PSMC2 26S proteasome regulatory subunit 7 in Homo sapiens [P35998] (entries 1 to 286 of 1147)

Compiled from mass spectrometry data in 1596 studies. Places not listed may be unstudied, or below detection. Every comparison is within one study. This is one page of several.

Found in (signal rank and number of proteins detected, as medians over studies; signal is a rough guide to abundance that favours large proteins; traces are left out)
SNU-423 cells  rank 120 of 6600 (1 study)
OCI-Ly1 cells  rank 170 of 7900 (1 study)
placenta barrier model  rank 170 of 7000 (1 study)
DKFZ-BT40 cells  rank 150 of 5600 (1 study)
HK-2 cells (Homo sapiens with Severe acute respiratory syndrome coronavirus 2)  rank 130 of 4300 (1 study)
CHME3 cells  rank 130 of 3800 (1 study)
luminal progenitor cells  rank 160 of 5800 (1 study)
A549-hACE2 cells  rank 170 of 6700 (1 study)
A549-hACE2 cells (Homo sapiens with Severe acute respiratory syndrome coronavirus 2)  rank 180 of 6700 (1 study)
MEL202 R625G-DEG cells  rank 200 of 7900 (1 study)
fibroblasts (Homo sapiens with human cytomegalovirus)  rank 190 of 6600 (1 study)
hematopoietic stem cells  rank 140 of 3500 (1 study)
A549 cells (Homo sapiens with Simian adenovirus Y25 with Severe acute respiratory syndrome coronavirus 2)  rank 200 of 6400 (1 study)
urothelial tumor cells  rank 150 of 3700 (1 study)
RD cells (Homo sapiens with Enterovirus A71)  rank 130 of 2600 (1 study)
DAOY cells  rank 200 of 5900 (2 studies, 190 to 220)
SNU-C5 cells (Homo sapiens with Escherichia coli)  rank 250 of 9100 (1 study)
imBMEP-A cells  rank 160 of 3500 (1 study)
Mast97 cells  rank 250 of 8700 (1 study)
SNU-C5 cells  rank 240 of 8000 (1 study)
CaOV3 cells  rank 190 of 5000 (1 study)
1BR3-hTERT cells  rank 240 of 7400 (1 study)
RC-K8 cells  rank 250 of 7800 (1 study)
HCCLM3 cells  rank 210 of 5800 (1 study)
Ewing sarcoma xenograft tumors (Homo sapiens with Mus musculus)  rank 210 of 5600 (1 study)
urothelial tumoroids  rank 180 of 3800 (1 study)
MRC-5 cells (Homo sapiens with Simian adenovirus Y25 with Severe acute respiratory syndrome coronavirus 2)  rank 220 of 5900 (1 study)
MAST109 cells  rank 270 of 8700 (1 study)
Hep3B2.1-7 cells  rank 240 of 6600 (1 study)
iPSC-derived neural cells  rank 270 of 8300 (1 study)
OECM-1 cells  rank 250 of 6700 (1 study)
GAMG cells  rank 260 of 7000 (2 studies, 220 to 300)
WM239A cells  rank 260 of 7200 (1 study)
KCNR cells  rank 290 of 8700 (1 study)
HFFF2 cells (Homo sapiens with Human betaherpesvirus 5)  rank 260 of 6800 (1 study)
MD55A3 cells  rank 270 of 7700 (1 study)
cholangiocytes  rank 270 of 7500 (1 study)
iPSC-derived midbrain progenitor cells  rank 260 of 6700 (1 study)
HFFF-TERT fibroblasts (Homo sapiens with Human betaherpesvirus 5)  rank 270 of 7000 (2 studies, 260 to 280)
1321N1 cells  rank 340 of 11000 (1 study)
metastatic tumor  rank 150 of 2100 (1 study)
IMR-90 cells  rank 280 of 7500 (1 study)
MDA-MB-231-LM2 cells  rank 250 of 5600 (1 study)
HFFF-TERT fibroblasts (Homo sapiens with human cytomegalovirus)  rank 260 of 5800 (1 study)
lentoid bodies  rank 320 of 8700 (1 study)
NIH:OVCAR-3 cells  rank 240 of 4900 (1 study)
HFFF-TERT fibroblasts  rank 280 of 6900 (2 studies, 250 to 320)
LS180 cells  rank 360 of 11000 (1 study)
mammary epithelial and breast cancer cell lines  rank 230 of 4300 (1 study)
HFFF-TERT fibroblasts (Homo sapiens with Vaccinia virus)  rank 290 of 6900 (2 studies, 220 to 360)
RKO cells  rank 260 of 5200 (9 studies, middle half 200 to 280)
BJ-5ta cells  rank 290 of 6400 (1 study)
SU.86.86 cells  rank 320 of 7900 (1 study)
TEX cells  rank 290 of 6800 (1 study)
iPSC-derived neuronal cells  rank 320 of 7600 (1 study)
osteosarcoma cells  rank 310 of 7100 (1 study)
SaOS-2 cells  rank 270 of 5400 (2 studies, 200 to 350)
SK-MEL-28 cells  rank 320 of 7000 (2 studies, 220 to 420)
ES-2 cells  rank 270 of 4800 (1 study)
telencephalic organoids  rank 300 of 5900 (1 study)
AC16 cells (Homo sapiens with Severe acute respiratory syndrome coronavirus 2)  rank 260 of 4400 (1 study)
NCM460 cells  rank 140 of 1300 (1 study)
SW1990 cells  rank 330 of 7000 (1 study)
THP-1 macrophages (Homo sapiens with Vaccinia virus)  rank 340 of 7200 (1 study)
TT cells  rank 360 of 8100 (1 study)
MOLT-4 cells  rank 300 of 5600 (2 studies, 270 to 330)
Patu-T cells  rank 210 of 2800 (1 study)
A673 cells  rank 320 of 5900 (2 studies, 260 to 370)
stem cell-derived cerebral organoids  rank 310 of 5600 (1 study)
Hs 578T cells  rank 310 of 5600 (2 studies, 230 to 390)
naive pluripotent stem cells  rank 270 of 4300 (1 study)
KYSE-270 cells  rank 380 of 8300 (1 study)
cultured cancer cells  rank 380 of 8300 (1 study)
COR-L24 cells  rank 390 of 8500 (1 study)
Huh7 cells (Homo sapiens with Severe acute respiratory syndrome coronavirus 2)  rank 320 of 5900 (2 studies, 220 to 420)
EA.hy926 cells  rank 370 of 7900 (2 studies, 320 to 430)
LM2 cells  rank 360 of 7400 (1 study)
urothelial cells  rank 360 of 7500 (1 study)
MFM223 and MDA-MB-231 cells  rank 350 of 6900 (1 study)
SUIT-2.028 cells  rank 180 of 1700 (1 study)
DKFZ-BT66 cells  rank 320 of 5700 (1 study)
A2780 cells  rank 330 of 6100 (4 studies, 130 to 610)
LNCaP AI cells  rank 350 of 6700 (1 study)
GSC456 glioblastoma stem cells  rank 360 of 7000 (1 study)
SCC13 cells  rank 280 of 4400 (1 study)
brain microvascular endothelial cells  rank 300 of 4900 (5 studies, 240 to 360)
JHOC-5 cells  rank 360 of 6900 (2 studies, 260 to 470)
UM-UC-3 cells  rank 280 of 4100 (2 studies, 250 to 310)
SW480 and SW620 cells  rank 270 of 3700 (1 study)
iPSC-derived dopaminergic neurons  rank 410 of 8800 (1 study)
differentiated neural progenitor cells  rank 340 of 5900 (1 study)
cartilage chondrocytes  rank 250 of 3100 (1 study)
SKOV3-IP1 cells  rank 350 of 6300 (1 study)
dermal microvascular endothelial cells  rank 360 of 6700 (2 studies, 160 to 570)
IGROV1 cells  rank 320 of 5200 (1 study)
Flp-In 293 cells  rank 390 of 7700 (1 study)
HEK293 Flp-In cells  rank 410 of 8400 (1 study)
urothelial cells (Homo sapiens with BK polyomavirus)  rank 390 of 7500 (1 study)
intervertebral disc  rank 170 of 1400 (1 study)
NCI-H929 cells  rank 420 of 8500 (1 study)
hTERT RPE-1 cells  rank 380 of 7100 (3 studies, 380 to 630)
MDA-MB-468 cells  rank 340 of 5600 (5 studies, 270 to 370)
SW480 cells  rank 370 of 6500 (9 studies, middle half 270 to 480)
induced pluripotent stem cells  rank 380 of 7000 (20 studies, middle half 320 to 530)
osteoblasts  rank 390 of 7100 (1 study)
OMM2.5 cells  rank 270 of 3400 (1 study)
OKF6/TERT1 cells  rank 300 of 4100 (1 study)
ERα-CALUX cells  rank 320 of 4700 (1 study)
dermal lymphatic endothelial cells  rank 320 of 4600 (1 study)
HCT116 cells  rank 330 of 5100 (34 studies, middle half 260 to 430)
H441 cells  rank 400 of 7600 (3 studies, 320 to 800)
induced neurons  rank 360 of 5900 (5 studies, 250 to 430)
giant cell tumor of bone cells  rank 390 of 7000 (1 study)
DU145 cells  rank 370 of 6200 (2 studies, 360 to 380)
melanoma  rank 400 of 7300 (3 studies, 390 to 910)
triple-negative breast cancer cells  rank 220 of 2300 (1 study)
SCC61 cells  rank 270 of 3300 (1 study)
Caco-2 cells (Homo sapiens with Severe acute respiratory syndrome coronavirus 2)  rank 340 of 5100 (4 studies, 290 to 490)
OCI cells  rank 260 of 2900 (1 study)
midbrain organoids  rank 320 of 4400 (2 studies, 310 to 320)
A431 cells  rank 380 of 6200 (4 studies, 120 to 580)
trophectoderm stem cells  rank 260 of 3000 (1 study)
WM-266-4 cells  rank 240 of 2500 (1 study)
renal proximal tubular epithelial cells  rank 420 of 7500 (1 study)
mammary xenograft tumor (Homo sapiens with Mus musculus)  rank 440 of 8100 (1 study)
U251 cells  rank 360 of 5400 (3 studies, 320 to 370)
bladder cancer cell lines  rank 340 of 4900 (1 study)
GP2d cells  rank 390 of 6200 (1 study)
U-87 MG cells  rank 350 of 5200 (4 studies, 210 to 1400)
H9 embryonic stem cells  rank 330 of 4600 (1 study)
tumor pericytes  rank 370 of 5600 (1 study)
fibroblasts (Homo sapiens with Murine respirovirus)  rank 420 of 7300 (1 study)
MCF7 and T47D cells  rank 430 of 7400 (1 study)
kidney tubular epithelial cells  rank 480 of 9200 (1 study)
T24 cells  rank 270 of 3000 (3 studies, 260 to 520)
lymphoblastoid cells  rank 300 of 3600 (2 studies, 220 to 380)
MEG-01 cells  rank 430 of 7300 (2 studies, 310 to 540)
iPSC-derived cardiac cells  rank 420 of 6800 (1 study)
bone marrow mesenchymal stem cells  rank 320 of 4000 (3 studies, 280 to 1200)
breast cell lines  rank 240 of 2300 (1 study)
HFF-1 cells (Homo sapiens with Human betaherpesvirus 5)  rank 360 of 5100 (1 study)
293T cells (Homo sapiens with Severe acute respiratory syndrome coronavirus 2)  rank 440 of 7600 (1 study)
U2OS cells  rank 350 of 4800 (20 studies, middle half 270 to 680)
oocytes  rank 220 of 1900 (1 study)
Flp-In T-REx 293 cells  rank 470 of 8300 (1 study)
valve interstitial cells  rank 450 of 7600 (1 study)
cancer-associated fibroblasts  rank 420 of 6700 (2 studies, 320 to 520)
OV81.2 cells  rank 440 of 7200 (1 study)
ovarian clear cell carcinoma cells  rank 400 of 6100 (1 study)
renal proximal tubular epithelial cells (Homo sapiens with BK polyomavirus)  rank 450 of 7500 (1 study)
neurons  rank 390 of 5800 (1 study)
nasal mucosa  rank 330 of 4000 (1 study)
MIA PaCa-2 cells  rank 370 of 5100 (13 studies, middle half 330 to 430)
NALM-6 cells  rank 470 of 8100 (1 study)
trophoblast stem cells  rank 380 of 5200 (2 studies, 260 to 500)
AC16 cells  rank 420 of 6500 (2 studies, 380 to 460)
medulloblastoma  rank 460 of 7700 (2 studies, 400 to 520)
HUVEC-CS cells  rank 410 of 5900 (1 study)
colon cancer cells  rank 410 of 6100 (1 study)
iPSC-derived neurons  rank 430 of 6800 (6 studies, 190 to 680)
organotypic epidermis  rank 430 of 6700 (1 study)
HT-1080 cells  rank 380 of 5000 (5 studies, 180 to 570)
double-positive cells  rank 400 of 5800 (1 study)
Ewing sarcoma cells  rank 460 of 7300 (1 study)
iPS cells  rank 310 of 3400 (5 studies, 200 to 530)
retinal pigment epithelium  rank 450 of 7100 (1 study)
embryonic stem cells  rank 450 of 7100 (6 studies, 270 to 670)
D283 Med cells  rank 530 of 9600 (1 study)
SH-SY5Y cells  rank 450 of 7100 (16 studies, middle half 400 to 510)
MNT-1 cells  rank 410 of 5800 (2 studies, 200 to 620)
PNT1A cells  rank 390 of 5300 (1 study)
NCI-H1975 cells  rank 400 of 5500 (2 studies, 300 to 500)
low-grade serous ovarian carcinoma cell lines  rank 400 of 5500 (1 study)
HFFF2 cells  rank 440 of 6700 (1 study)
PC-3 cells  rank 410 of 5800 (10 studies, middle half 380 to 580)
Jurkat cells  rank 410 of 5600 (19 studies, middle half 340 to 500)
myospheres  rank 270 of 2500 (1 study)
SK-N-SH cells (Homo sapiens with Severe acute respiratory syndrome coronavirus 2)  rank 370 of 4600 (1 study)
NCI-H292 cells  rank 250 of 2000 (1 study)
NCI-H1568 cells  rank 460 of 7200 (1 study)
A549 cells (Homo sapiens with Influenza A virus)  rank 460 of 7100 (4 studies, 280 to 910)
OVSAHO cells  rank 390 of 5000 (1 study)
embryoid bodies  rank 470 of 7200 (1 study)
SQ20B cells  rank 320 of 3200 (1 study)
mesenchymal stem cells  rank 390 of 4800 (4 studies, 230 to 740)
SK-N-BE(2) cells  rank 450 of 6600 (2 studies, 440 to 470)
HPNE cells  rank 390 of 4900 (1 study)
Ramos cells  rank 380 of 4500 (5 studies, 320 to 590)
U1 cells (Homo sapiens with Human immunodeficiency virus 1)  rank 450 of 6400 (1 study)
BLM cells  rank 490 of 7700 (1 study)
HAP1 cells  rank 470 of 7000 (12 studies, middle half 350 to 570)
A549 cells  rank 440 of 6200 (33 studies, middle half 350 to 580)
NT2 cells  rank 440 of 6100 (2 studies, 420 to 460)
leukemic stem/progenitor cells  rank 500 of 7800 (1 study)
cancer cell lines  rank 470 of 6900 (2 studies, 270 to 670)
peripheral blood mononuclear cells  rank 440 of 5900 (5 studies, 350 to 1000)
trophectoderm-like cells  rank 530 of 8600 (1 study)
RT-112 cells  rank 290 of 2600 (2 studies, 260 to 310)
CHLA-266 cells  rank 300 of 2700 (1 study)
MRC-5 cells  rank 340 of 3500 (3 studies, 240 to 520)
tumor  rank 450 of 6200 (1 study)
SUM159PT cells  rank 420 of 5600 (6 studies, 260 to 660)
SW1463 cells  rank 530 of 8600 (1 study)
mobilized peripheral blood CD34+ cells  rank 520 of 8300 (1 study)
NCI-H838 cells  rank 320 of 3100 (1 study)
OCI-AML2 cells  rank 410 of 5200 (2 studies, 270 to 560)
OPM-2 cells  rank 520 of 8100 (1 study)
HCA2 fibroblasts  rank 250 of 2000 (1 study)
hESC-derived organoids  rank 480 of 7200 (1 study)
pluripotent stem cells  rank 430 of 5600 (1 study)
cervical squamous cell carcinoma cells  rank 460 of 6300 (1 study)
H1299 cells  rank 490 of 7300 (3 studies, 280 to 560)
143B cells  rank 390 of 4500 (1 study)
reticulocytes  rank 200 of 1200 (1 study)
JJN-3 cells  rank 530 of 8400 (1 study)
iPSC-derived cardiomyocyte differentiation culture  rank 380 of 4400 (1 study)
intervertebral disc (Homo sapiens with Mycobacterium tuberculosis)  rank 220 of 1400 (1 study)
MDA-MB-231 cells  rank 370 of 4100 (40 studies, middle half 230 to 550)
brainstem organoids  rank 320 of 3000 (1 study)
gastric cancer cell lines  rank 500 of 7500 (1 study)
pancreatic duct-like organoids  rank 420 of 5200 (2 studies, 370 to 460)
SK-N-BE(2) cells (Homo sapiens with Human alphaherpesvirus 3)  rank 440 of 5600 (1 study)
iPSC-derived cortical neurons  rank 430 of 5500 (2 studies, 250 to 620)
A549 cells (Homo sapiens with Influenza B virus)  rank 430 of 5300 (1 study)
HepAD38 cells  rank 390 of 4400 (1 study)
SK-MEL-147 cells  rank 520 of 8000 (1 study)
Calu-3 cells (Homo sapiens with Severe acute respiratory syndrome coronavirus 2)  rank 510 of 7400 (4 studies, 460 to 1200)
KMS-34 cells  rank 400 of 4700 (1 study)
MKL-1 cells (Homo sapiens with Merkel cell polyomavirus)  rank 370 of 3900 (1 study)
medulloblastoma tumor  rank 540 of 8300 (1 study)
NT2-D1 cells  rank 410 of 4800 (1 study)
SK-OV-3 cells  rank 370 of 3900 (5 studies, 300 to 750)
ARPE-19 cells  rank 480 of 6600 (2 studies, 470 to 500)
JeKo-1 cells  rank 440 of 5500 (1 study)
Panc-1 cells  rank 450 of 5600 (8 studies, middle half 400 to 500)
451Lu cells  rank 380 of 4000 (1 study)
ovarian carcinoma  rank 400 of 4400 (1 study)
OE19 cells  rank 340 of 3200 (1 study)
LP-1 cells  rank 540 of 8100 (1 study)
prostate tumor xenograft  rank 230 of 1500 (1 study)
293T cells  rank 440 of 5400 (2 studies, 440 to 450)
HUVEC  rank 470 of 6000 (7 studies, 220 to 700)
SK-MEL-239 cells  rank 420 of 4700 (1 study)
aortic endothelial cells  rank 480 of 6100 (2 studies, 390 to 560)
JSQ-3 cells  rank 350 of 3300 (1 study)
brain organoids (Homo sapiens with Oropouche virus)  rank 440 of 5200 (1 study)
MCF7 cells  rank 390 of 4100 (38 studies, middle half 320 to 560)
brain endothelial cells  rank 560 of 8500 (1 study)
adipocytes  rank 370 of 3700 (2 studies, 230 to 520)
neural stem cell spheroids  rank 320 of 2600 (1 study)
LNCaP-abl cells  rank 270 of 1900 (1 study)
neuroepithelial stem cells  rank 350 of 3200 (1 study)
fibroblasts (Homo sapiens with Human betaherpesvirus 5)  rank 510 of 6900 (1 study)
testis  rank 390 of 3900 (2 studies, 290 to 480)
LX-2 cells  rank 530 of 7300 (2 studies, 440 to 620)
cortical organoids  rank 430 of 4800 (5 studies, 240 to 500)
LNCaP cells  rank 440 of 5000 (8 studies, middle half 390 to 520)
Huh7 cells  rank 500 of 6500 (14 studies, middle half 430 to 640)
HBEC3-KT cells  rank 420 of 4600 (1 study)
H4 neuroglioma cells  rank 370 of 3500 (1 study)
head and neck squamous cell carcinoma tumor  rank 600 of 9200 (1 study)
CD34+ hematopoietic stem/progenitor cells  rank 520 of 7000 (1 study)
RPE1 cells  rank 350 of 3000 (5 studies, 300 to 540)
T-REx-293 cells  rank 530 of 7100 (2 studies, 380 to 670)
iPSC-derived retinal pigment epithelium  rank 550 of 7600 (1 study)
OMM2.3 cells  rank 360 of 3300 (1 study)
H1792 cells  rank 340 of 2900 (1 study)
U937 cells  rank 460 of 5400 (6 studies, 220 to 640)
bone marrow stromal stem cells  rank 390 of 3700 (1 study)
A549-ACE2 cells  rank 480 of 5700 (3 studies, 450 to 760)
sperm  rank 370 of 3300 (8 studies, middle half 280 to 410)
BxPC-3 cells  rank 370 of 3300 (3 studies, 250 to 380)
Kasumi-1 cells  rank 430 of 4500 (3 studies, 290 to 880)
astrocytes  rank 410 of 4000 (3 studies, 290 to 740)
QBI-293 cells  rank 540 of 7000 (1 study)
UT-7 cells  rank 490 of 5900 (1 study)
A375 cells  rank 480 of 5500 (15 studies, middle half 360 to 690)
BT-549 cells  rank 490 of 5900 (4 studies, 240 to 950)
fibroblasts  rank 490 of 5700 (6 studies, 400 to 840)
iris  rank 340 of 2800 (1 study)
NCH82 cells  rank 330 of 2600 (1 study)
B-ALL cells  rank 280 of 1800 (1 study)
BT-474 cells  rank 490 of 5800 (4 studies, 350 to 770)
MelJuSo cells  rank 460 of 5000 (2 studies, 340 to 580)
SUIT-2 cells  rank 310 of 2300 (2 studies, 300 to 330)
22Rv1 cells  rank 460 of 5100 (9 studies, middle half 380 to 520)